Title: SORBS2 Sorbin and SH3 domain containing 2 in Equus caballus

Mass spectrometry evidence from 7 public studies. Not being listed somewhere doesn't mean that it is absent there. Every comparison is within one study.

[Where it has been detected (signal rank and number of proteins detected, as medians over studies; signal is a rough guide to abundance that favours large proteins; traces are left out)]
• dental pulp: #160 of 880 (1 study)
• common digital extensor tendon: #330 of 3800 (1 study)
• deep digital flexor tendon: #350 of 3900 (1 study)
• superficial digital flexor tendon: #410 of 4600 (1 study)
• left ventricle: #520 of 3600 (2 studies, 370 to 660)
• right atrium: #630 of 3900 (2 studies, 520 to 750)
• right ventricle: #790 of 4600 (1 study)
• left atrium: #680 of 3100 (3 studies, 570 to 800)
• endometrium: #670 of 2000 (1 study)
• articular cartilage: #1200 of 3000 (1 study)